Ptgs1 – Prostaglandin G/H synthase 1 in Mus musculus [P22437]

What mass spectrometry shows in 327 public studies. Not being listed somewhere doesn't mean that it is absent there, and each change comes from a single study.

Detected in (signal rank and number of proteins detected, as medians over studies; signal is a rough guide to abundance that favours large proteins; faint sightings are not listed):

- nucleus pulposus: no. 48 of 4300 (1 study)
- microglia: no. 170 of 5600 (10 studies, middle half 140 to 230)
- pulmonary artery smooth muscle cells: no. 120 of 2200 (1 study)
- liver endothelial cells: no. 190 of 4100 (1 study)
- peritoneal macrophages: no. 260 of 6800 (1 study)
- lymph node fibroblastic reticular cells: no. 180 of 2800 (1 study)
- splenic red pulp macrophages: no. 320 of 6400 (1 study)
- type II pneumocytes: no. 160 of 1600 (1 study)
- sperm: no. 270 of 4200 (3 studies, 250 to 340)
- liver-recruited macrophages: no. 310 of 4600 (1 study)
- MH22a cells: no. 360 of 6300 (1 study)
- lung fibroblasts: no. 410 of 7100 (1 study)
- cultured microglia: no. 430 of 7000 (1 study)
- C2C12 cells: no. 400 of 6100 (2 studies, 230 to 580)
- Hoxb8-derived neutrophils: no. 330 of 3900 (1 study)
- skin fibroblasts: no. 420 of 5400 (1 study)
- tenocytes: no. 550 of 6200 (1 study)
- glomerular endothelial cells: no. 450 of 4000 (1 study)
- blood myeloid cells: no. 560 of 6000 (1 study)
- cortical GFP-negative cells: no. 500 of 3900 (2 studies, 400 to 600)
- LLC cells: no. 630 of 5500 (1 study)
- J774A.1 cells: no. 660 of 5900 (1 study)
- mesangial cells: no. 520 of 3500 (1 study)
- large intestine: no. 770 of 7300 (1 study)
- MutuDC cells: no. 770 of 6400 (1 study)
- inhibitory forebrain neurons: no. 600 of 3800 (1 study)
- pericytes: no. 710 of 5000 (1 study)
- kidney glomerulus: no. 960 of 8800 (1 study)
- intestinal smooth muscle: no. 320 of 960 (1 study)
- peritoneal exudate cells: no. 730 of 4700 (1 study)
- EpH4 cells: no. 460 of 1800 (1 study)
- alveolar type 2 cells: no. 690 of 3700 (1 study)
- GT1-7 cells: no. 740 of 3700 (1 study)
- Hoxb8 progenitor cells: no. 840 of 4800 (1 study)
- mast cells: no. 1000 of 6600 (1 study)
- liver sinusoidal endothelial cells: no. 1000 of 6500 (1 study)
- LM3 cells: no. 970 of 5800 (1 study)
- glomeruli: no. 1300 of 9700 (1 study)
- lung: no. 1000 of 5000 (21 studies, middle half 750 to 1600)
- bone marrow neutrophils: no. 920 of 4000 (3 studies, 480 to 1100)
- bone marrow-derived dendritic cells: no. 790 of 2900 (2 studies, 780 to 810)
- lung neutrophils: no. 960 of 4000 (2 studies, 460 to 1500)
- immortalized macrophages: no. 1100 of 4900 (1 study)
- lineage-negative bone marrow cells: no. 1000 of 4000 (1 study)
- forebrain: no. 1400 of 7600 (1 study)
- superior mesenteric artery: no. 800 of 2400 (1 study)
- ileum: no. 1300 of 6100 (1 study)
- intestinal villus: no. 530 of 1000 (1 study)
- NIH-3T3 cells: no. 1100 of 4600 (8 studies, middle half 880 to 1800)
- bone marrow-derived dendritic cells (Mus musculus with Murine coronavirus): no. 860 of 2600 (1 study)
- Neuro-2a cells: no. 1200 of 5200 (4 studies, 500 to 2100)
- Hoxb8-derived macrophages: no. 1200 of 5100 (2 studies, 1200 to 1300)
- cecum: no. 1200 of 4200 (1 study)
- gonadal adipose tissue: no. 1500 of 6400 (1 study)
- astrocytes: no. 1500 of 6800 (2 studies, 1300 to 1700)
- Ba/F3 cells: no. 1300 of 4900 (3 studies, 380 to 1800)
- monocytic MDSCs: no. 810 of 1900 (1 study)
- 3T3-L1 adipocytes: no. 1100 of 3000 (1 study)
- peritoneal mast cells: no. 1300 of 4700 (1 study)
- BMA3.1A7 cells: no. 1500 of 5500 (1 study)
- BV-2 cells: no. 1500 of 6000 (5 studies, 1300 to 1900)
- small intestine: no. 1500 of 6000 (2 studies, 1500 to 1600)
- stomach: no. 1800 of 7700 (3 studies, 660 to 1900)
- jejunum: no. 1500 of 5400 (3 studies, 640 to 1800)
- hepatoma cells: no. 1900 of 8600 (1 study)
- bone marrow: no. 1400 of 4400 (4 studies, 800 to 1700)
- NSC-34 cells: no. 1600 of 6300 (1 study)
- spleen: no. 1700 of 6600 (11 studies, middle half 1100 to 1900)
- proximal colon: no. 1700 of 5900 (1 study)
- thoracic aorta: no. 1900 of 7900 (1 study)
- distal colon: no. 1700 of 6000 (1 study)
- prostate: no. 1200 of 3100 (2 studies, 1100 to 1400)
- colon: no. 1300 of 3400 (11 studies, middle half 1300 to 1700)
- fibroblasts: no. 1800 of 6400 (2 studies, 1600 to 2000)
- leukemia stem cells: no. 1800 of 6100 (2 studies, 990 to 2600)
- TtT/GF cells: no. 1000 of 2000 (1 study)
- synovial fluid cells: no. 1300 of 3100 (1 study)
- glomerulus: no. 1700 of 5100 (4 studies, 1400 to 1800)
- intestine: no. 1800 of 6000 (4 studies, 1400 to 4000)
- fetal liver HSPCs: no. 1500 of 3800 (1 study)
- subcutaneous white adipose tissue: no. 2100 of 7100 (2 studies, 1400 to 2700)
- spinal cord macrophages: no. 2300 of 8400 (1 study)
- primary myoblasts: no. 1900 of 6000 (1 study)
- paw skin: no. 2100 of 6900 (2 studies, 1700 to 2400)
- brain endothelial cells: no. 1700 of 4900 (4 studies, 1400 to 3100)
- bone marrow inflammatory monocytes: no. 2000 of 6700 (1 study)
- immortalized bone marrow-derived macrophages: no. 2000 of 5700 (2 studies, 370 to 3600)
- cortex: no. 2200 of 6700 (1 study)
- MEF cells: no. 1900 of 5100 (1 study)
- dorsal root ganglion macrophages: no. 1200 of 1900 (1 study)
- calvaria: no. 1800 of 4600 (1 study)
- preosteoclasts: no. 2100 of 5600 (1 study)
- cecal submucosal edema: no. 1300 of 2100 (1 study)
- hematopoietic progenitor cells: no. 2400 of 6600 (1 study)
- cortical astrocytes: no. 2400 of 6500 (1 study)
- muscle: no. 1800 of 3500 (1 study)
- left atrium: no. 2200 of 5500 (1 study)
- CD4+ T cells: no. 2600 of 7200 (2 studies, 2000 to 3100)
- RAW264.7 cells: no. 2100 of 4900 (1 study)
- ML-1 cells: no. 2600 of 7000 (1 study)
- aorta: no. 2100 of 4400 (3 studies, 1900 to 2300)
- pancreatic cancer organoids: no. 2200 of 5100 (1 study)
- right atrium: no. 2300 of 5500 (2 studies, 1500 to 3100)
- lung tumor: no. 2200 of 5000 (2 studies, 1500 to 3000)
- C2C12 myotubes: no. 1900 of 3800 (3 studies, 860 to 2200)
- bone marrow-derived macrophages (Mus musculus with Mycobacterium avium): no. 1500 of 2100 (1 study)
- epididymal white adipose tissue: no. 2600 of 6200 (3 studies, 820 to 3000)
- kidney: no. 2500 of 5700 (21 studies, middle half 2100 to 2900)
- back skin: no. 2000 of 3600 (1 study)
- liver: no. 2500 of 5400 (58 studies, middle half 2200 to 2900)
- blood progenitor cells: no. 3100 of 8300 (1 study)
- subcutaneous adipose tissue: no. 3200 of 8700 (1 study)
- AML cells: no. 2500 of 5600 (1 study)
- muscle stem cells: no. 2900 of 6900 (1 study)
- thymus: no. 3100 of 7900 (2 studies, 2600 to 3600)
- forearm bone: no. 2800 of 6400 (1 study)
- femur: no. 2700 of 6200 (1 study)
- pelvis: no. 2800 of 6100 (1 study)
- calvarial osteoblasts: no. 2500 of 4800 (1 study)
- visceral adipose tissue: no. 3300 of 8700 (1 study)
- diaphragm: no. 2800 of 6100 (1 study)
- small cell lung cancer cells: no. 2700 of 5700 (1 study)
- embryonic fibroblasts: no. 2800 of 5900 (14 studies, middle half 2400 to 3100)
- CLU177 cells: no. 2300 of 4100 (1 study)
- N9 microglia: no. 2900 of 6300 (1 study)
- heart left ventricle: no. 2700 of 5100 (1 study)
- kidney tubules: no. 3000 of 6100 (2 studies, 2600 to 3300)
- right ventricle: no. 2800 of 4900 (1 study)
- adipose tissue: no. 3200 of 6500 (1 study)
- blood basophils: no. 2400 of 3700 (1 study)
- pancreatic cancer cells: no. 3400 of 7100 (1 study)
- cardiomyocytes: no. 3000 of 5500 (1 study)
- heart: no. 2900 of 4900 (12 studies, middle half 2500 to 3200)
- IMG microglial cells: no. 3600 of 7700 (2 studies, 2900 to 4300)
- sciatic nerve: no. 3500 of 7000 (3 studies, 3400 to 3900)
- bone marrow-derived macrophages: no. 3300 of 6200 (5 studies, 1300 to 3500)
- colon (Mus musculus with Citrobacter rodentium): no. 2900 of 4700 (1 study)
- pancreatic islets: no. 3200 of 5500 (1 study)
- ovary: no. 3400 of 5900 (1 study)
- alveolar macrophages: no. 2800 of 4000 (1 study)
- gonadal white adipocytes: no. 4000 of 7600 (1 study)
- soleus muscle: no. 3300 of 5000 (2 studies, 3200 to 3400)
- striatum: no. 4400 of 8800 (1 study)
- iKras PDAC cells: no. 3500 of 5100 (1 study)
- brown adipose tissue: no. 4400 of 7900 (1 study)
- cardiac outflow tract: no. 4100 of 6200 (1 study)
- anterior presomitic mesoderm: no. 4500 of 7500 (1 study)
- brain: no. 4500 of 7500 (6 studies, 3200 to 7000)
- prefrontal cortex: no. 4100 of 6200 (1 study)
- hippocampus: no. 4500 of 7300 (3 studies, 2100 to 5000)
- posterior presomitic mesoderm: no. 4700 of 7400 (1 study)
- thalamus: no. 5200 of 8800 (1 study)
- cerebral cortex: no. 4900 of 7900 (2 studies, 4800 to 5000)
- pancreas: no. 5000 of 7400 (2 studies, 4700 to 5300)
- dorsal root ganglion: no. 5100 of 7600 (2 studies, 3600 to 6700)
- somites: no. 5100 of 7500 (1 study)
- mammary xenograft tumor (Homo sapiens with Mus musculus): no. 5700 of 8300 (1 study)

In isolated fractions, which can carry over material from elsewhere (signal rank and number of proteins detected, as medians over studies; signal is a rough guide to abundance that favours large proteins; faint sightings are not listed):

- C2C12 cells, cytoplasm: no. 190 of 6900 (1 study)
- lung, extracellular vesicles: no. 120 of 2600 (1 study)
- hepatic stellate cells, membranes: no. 170 of 3900 (1 study)
- lung, integral membranes: no. 180 of 2200 (1 study)
- GT1-7 cells, mitochondria: no. 290 of 3400 (1 study)
- GT1-7 cells, light organelle pellet: no. 300 of 3500 (1 study)
- bone marrow-derived dendritic cells, phagosomes: no. 320 of 2300 (1 study)
- spleen, integral membranes: no. 320 of 2200 (1 study)
- urinary bladder, integral membranes: no. 300 of 1800 (1 study)
- J774 macrophages, light membranes: no. 400 of 3100 (1 study)
- M1 myeloid leukemia cells, cell surface: no. 240 of 990 (1 study)
- intestine, integral membranes: no. 430 of 1900 (1 study)
- brain microvessels, microvascular fragments: no. 1200 of 9100 (1 study)
- small intestinal epithelial cells, membranes: no. 1200 of 6400 (1 study)
- lung, nuclear extract: no. 1500 of 7400 (1 study)
- C2C12 cells, nucleus: no. 1700 of 5800 (1 study)
- liver, cytoplasm: no. 1900 of 6600 (1 study)
- bone marrow, membranes: no. 2300 of 8500 (1 study)

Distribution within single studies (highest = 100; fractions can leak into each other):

- right atrium 100, left atrium 44, right ventricle 11, left ventricle 9
- glomerular endothelial cells 100, mesangial cells 77, podocytes 2
- intestinal smooth muscle 100, intestinal villus 50, intestinal crypt (Paneth cell-enriched) 19
- lung 100, kidney 5, spleen 5
- microglia 100, cultured microglia 36, BV-2 cells 5
- liver 100, kidney 95, brain 45
- lung 100, spleen 76, stomach 69, large intestine 56, down to skeletal muscle 5
- paw skin 100, sciatic nerve 60, dorsal spinal cord 19, dorsal root ganglion 12
- fractions of 4T1 cells: 2800 g pellet 100, motile vesicles 49, blebbisomes 32, large extracellular vesicles 23, down to small extracellular vesicles 16

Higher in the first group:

- Lactobacillus reuteri lysate vs untreated, day 8 of differentiation, in 3T3-L1 adipocytes differentiated in culture: 2.2× (n=4)
- anti-CD40 + IL-4 (40 h) vs naive, in B cells purified from lymph nodes of adult C57BL/6 mice: quantified only in CD40 + IL-4 (n=3)
- anti-IgM + anti-CD40 + IL-4 (40 h) vs naive, in B cells purified from lymph nodes of adult C57BL/6 mice: quantified only in IgM + CD40 + IL-4 (n=3)
- anti-IgM + IL-4 (40 h) vs naive, in B cells purified from lymph nodes of adult C57BL/6 mice: quantified only in IgM + IL-4 (n=3)
- Compound 27 Elovl1 inhibitor (5 days) vs vehicle, in cytoplasmic fraction of bone marrow cells from INR leukemic mice co-cultured with bone marrow endothelial cells: 2.4× (n=3)
- Compound 27 Elovl1 inhibitor (7 days) vs vehicle, in membrane fraction of bone marrow cells from INR leukemic mice co-cultured with bone marrow endothelial cells: 1.9× (n=3)
- 4 weeks vs 1 week of age, in brain of C57BL/6J mice: 2.1× (n=9)
- DSS-induced colitis vs healthy control, in colon of adult C57BL/6 mice: 1.6× (n=2)
- CYLD-deficient vs wild-type, day 3 of reprogramming, in mouse embryonic fibroblasts and early iPSC colonies during reprogramming with Yamanaka factors: 1.8× (n=3)
- 4 weeks high-fat diet then 4 weeks chow vs 8 weeks regular chow, in epididymal visceral white adipose tissue of mice: 12× (n=5)
- hypoxia (10% O2) 48 h vs normoxia, in mouse HL-1 cardiomyocyte cells: 3.1× (n=3)
- day 4 neutrophils vs day 0 progenitors, control cells, in neutrophils differentiated from mouse Hoxb8 cells for 4 days vs mouse Hoxb8 cell-derived progenitors, before differentiation: 3.3× (n=3)
- interleukin-4 (24 h) vs untreated, in wild type cells, in immortalized adult-derived mouse microglial (IMG) cells: 2.1× (n=3)
- interleukin-4 (24 h) vs untreated, in Kdm5b knockout cells, in immortalized adult-derived mouse microglial (IMG) cells: 2.1× (n=3)
- high-fat diet with ethanol in drinking water vs untreated, in peptidisc membrane protein library from liver of mice: 4.7× (n=3)
- C26 tumour-bearing cachexia vs PBS control, both vehicle-treated, in liver of adult male CD2F1 mice: 1.8× (n=4)
- fast food-mimicking diet vs low-fat diet, both at 22 °C for 24 weeks, in liver of adult male mice: 1.6× (n=6)
- MARCH1 overexpression vs control vector, in cell-surface proteins captured from mouse M1 myeloid leukemia cells: 2.7× (n=5)
- IL-4 vs untreated, in cultured primary mouse mast cells: 1.8× (n=4)
- IgE and IL-4 vs untreated, in cultured primary mouse mast cells: 2× (n=4)
- IL-4 and IL-33 vs untreated, in cultured primary mouse mast cells: 2.2× (n=4)
- IgE, IL-4 and IL-33 vs untreated, in cultured primary mouse mast cells: 3.8× (n=4)
- osmotic stress (sucrose 450 mosm/L, 24 h) vs control medium, both mock transfected, in mouse embryonic fibroblast (MEF) cells: 2× (n=5)
- osmotic stress (sucrose 450 mosm/L, 24 h) vs control medium, both Bpgm knockdown, in mouse embryonic fibroblast (MEF) cells: 2.7× (n=5)
- valinomycin with oleic acid vs valinomycin alone, in mouse NIH-3T3 fibroblasts: quantified only in Valinomycin + oleic acid (n=3)
- Erk1 R84H vs wild-type Erk1, day 1, in NIH3T3 mouse fibroblast stable clones expressing human Erk1: 2.4× (n=3)
- Erk1 R84H vs wild-type Erk1, day 3, in NIH3T3 mouse fibroblast stable clones expressing human Erk1: 2.4× (n=3)
- beta-cell Vps41 knockout vs floxed control, in pancreatic islets of female mice: 2× (n=3)
- 4 weeks vs 1 week of age, in spleen of C57BL/6J mice: 1.7× (n=10)

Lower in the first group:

- trametinib plus nintedanib (3 days) vs untreated, in secreted proteins in concentrated culture supernatant of mouse 9091 pancreatic cancer cells: quantified only in 9091 control (n=3)
- trametinib plus nintedanib (7 days) vs untreated, in secreted proteins in concentrated culture supernatant of mouse 9091 pancreatic cancer cells: quantified only in 9091 control (n=3)
- chronic inflammation vs control, in CD11b-low precursors, in Ly6C-high CD11b-low monocytes (homeostatic osteoclast precursors) sorted from bone marrow of mice: 1.7× (n=4)
- Acly shRNA knockdown vs control, in mouse C3H10T1/2 cells: 2.1× (n=3)
- DSS colitis day 10 vs healthy, in decellularized extracellular matrix of colon from mice: 2.7× (n=5)
- DSS colitis day 80 vs healthy, in decellularized extracellular matrix of colon from mice: 4.3× (n=5)
- day 3 vs day 0 of reprogramming, CYLD-deficient, in mouse embryonic fibroblasts and early iPSC colonies during reprogramming with Yamanaka factors: 1.9× (n=3)
- LPS (24 h) vs untreated, in wild type cells, in immortalized adult-derived mouse microglial (IMG) cells: 2.1× (n=3)
- Pam3CSK4 priming then transfected lipid IVa vs untreated, in immortalized bone-marrow-derived macrophages from mice: quantified only in Untreated (n=3)
- LPS (6 h) vs untreated, in immortalized mouse macrophages (wild type): 1.6× (n=3)
- LPS (24 h) vs untreated, in immortalized mouse macrophages (wild type): 2× (n=3)
- LPS (24 h) vs untreated, in MARCKS knockout cells, in immortalized mouse macrophages with CRISPR MARCKS knockout: 1.8× (n=3)
- AML1-ETO-driven vs MLL-AF9-driven leukemia, in leukemia stem cell-enriched GFP+Kit+ bone marrow cells from mice transplanted with LSK cells transduced with an oncogene: 1.7× (n=4)
- DEN-induced tumor vs saline-treated liver, in mitochondria isolated from liver of adult C3H/HeJ mice: 2× (n=8)
- DEN-induced tumor vs nontumor tissue of DEN-treated mice, in mitochondria isolated from liver of adult C3H/HeJ mice: 2.5× (n=9)
- HPRT1 DsiRNA lipid nanoparticles vs no lipid nanoparticles, LDLR knockout, in liver of mice: 3.7× (n=3)
- Neisseria OMVs (50 µg/mL, 24 h) vs PBS, in mouse macrophages in culture: 1.8× (n=3)
- tirapazamine-resistant subline (kept in 5 µM tirapazamine) vs parental line, in mouse MH22a hepatoma cells: 4.1× (n=3)
- valinomycin vs vehicle, in mouse NIH-3T3 fibroblasts: quantified only in DMSO control (n=3)
- hormone pellet (8 weeks) vs untreated, in prostate tissue of mice: 3.1× (n=7)
- LPS vs untreated, in ROSA control knockout cells, in RAW264.7-Dox-Cas9 mouse macrophage cells with Cas9 induced by doxycycline: 1.5× (n=3)
- smooth muscle-specific LRP1 knockout vs wild type, in superior mesenteric artery of 14-week-old mice: 2.7× (n=4)

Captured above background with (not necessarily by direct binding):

- TurboID pull-down vs general negative control, in TurboID streptavidin pull-downs from mouse embryonic fibroblast cells: 2.4× (n=5)
- biotin added vs no biotin, after yeast cell uptake, in streptavidin pull-downs from mouse MuTuDC dendritic cells expressing TurboID-IRAP: quantified only in with biotin (n=4)

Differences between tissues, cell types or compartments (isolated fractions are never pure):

- MoVes vs small EVs, in extracellular vesicles from mouse 4T1 breast cancer cells: 3.5× higher (n=3)
- MoVes vs large EVs, in extracellular vesicles from mouse 4T1 breast cancer cells: 1.8× higher (n=3)
- isolated brain endothelial cells vs full brain tissue, in Mus musculus: 27× higher (n=4)
- GFP-positive interneurons vs GFP-negative cells, both from sham mice, in Mus musculus: quantified only in Sham GFP- (n=6)
- GFP-positive interneurons vs GFP-negative cells, both sham, in Mus musculus: quantified only in GFP- sham (n=6)
- cTECs vs mTECs, in Mus musculus: 2.7× lower (n=3)
- crypt region (Paneth cell-enriched) vs smooth muscle, in laser-capture microdissected regions of mouse small intestine: 4× lower (n=3)
- kidney vs brain, in Mus musculus: 2.1× higher (n=2)
- kidney vs liver, ZT7, in Mus musculus nuclear extract: 1.8× lower (n=3)
- left atrium vs left ventricle, in heart tissue of mice: 4.8× higher (n=3)
- pericentric heterochromatin vs whole nuclei, liver, in Mus musculus liver: quantified only in liver nuclei (n=3)
- liver vs brain, in Mus musculus: 2.2× higher (n=2)
- lung vs kidney, in Mus musculus: 15× higher (n=3)
- lung vs liver, ZT7, in Mus musculus nuclear extract: 3.1× higher (n=3)
- lung vs liver, ZT10, in Mus musculus nuclear extract: 3× higher (n=3)
- sorted mast cells vs total peritoneal exudate cells, in Mus musculus: 2× lower (n=6)
- podocytes vs endothelial cells, in Mus musculus: 41× lower (n=5)
- right atrium vs right ventricle, in heart tissue of mice: 9.1× higher (n=3)
- epithelial cell-enriched fraction vs whole jejunum tissue, in Mus musculus: 3.4× lower (n=9)